Title: rps2401 – Small ribosomal subunit protein eS24A, Schizosaccharomyces pombe [O13784]

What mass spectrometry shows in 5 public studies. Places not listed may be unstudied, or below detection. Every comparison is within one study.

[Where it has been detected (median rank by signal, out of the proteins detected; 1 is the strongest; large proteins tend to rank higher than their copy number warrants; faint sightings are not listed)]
  cultured cells: no. 420 of 1800 (4 studies, 210 to 670)

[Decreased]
  Schizosaccharomyces pombe whole-cell lysates; phosphate-free medium for 4 h vs before starvation: 1.4-fold
  Schizosaccharomyces pombe whole-cell lysates; phosphate-free medium for 8 h vs before starvation: 2.2-fold
  Schizosaccharomyces pombe whole-cell lysates; phosphate-free medium for 12 h vs before starvation: 2.6-fold
  Schizosaccharomyces pombe whole-cell lysates; phosphate-free medium for 24 h vs before starvation: 2.8-fold